CDH17 (Cadherin 17) in Canis lupus [F1PK94]

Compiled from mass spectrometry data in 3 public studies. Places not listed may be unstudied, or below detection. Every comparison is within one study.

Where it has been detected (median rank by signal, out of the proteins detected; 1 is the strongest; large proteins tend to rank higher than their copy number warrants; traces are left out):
  MDCK cells (Canis lupus familiaris with Influenza A virus); rank 840 of 1300 (1 study)

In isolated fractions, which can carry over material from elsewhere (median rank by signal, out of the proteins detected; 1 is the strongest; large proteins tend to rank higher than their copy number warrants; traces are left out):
  cecum, mucus; rank 34 of 2700 (1 study)
  distal colon, mucus; rank 57 of 3600 (1 study)
  proximal colon, mucus; rank 60 of 3200 (1 study)
  ileum, mucus; rank 77 of 3100 (1 study)
  jejunum, mucus; rank 97 of 3500 (1 study)
  duodenum, mucus; rank 110 of 3300 (1 study)

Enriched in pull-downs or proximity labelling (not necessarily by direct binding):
  claudin 1 pull-down vs GFP alone, in anti-GFP pull-downs from MDCK-C7 cells expressing tagged human claudins or GFP: 3x (n=4)
  claudin 10b pull-down vs GFP alone, in anti-GFP pull-downs from MDCK-C7 cells expressing tagged human claudins or GFP: 5.1x (n=4)
  claudin 18.1 pull-down vs GFP alone, in anti-GFP pull-downs from MDCK-C7 cells expressing tagged human claudins or GFP: 3.5x (n=4)
  claudin 18.2 pull-down vs GFP alone, in anti-GFP pull-downs from MDCK-C7 cells expressing tagged human claudins or GFP: 2x (n=4)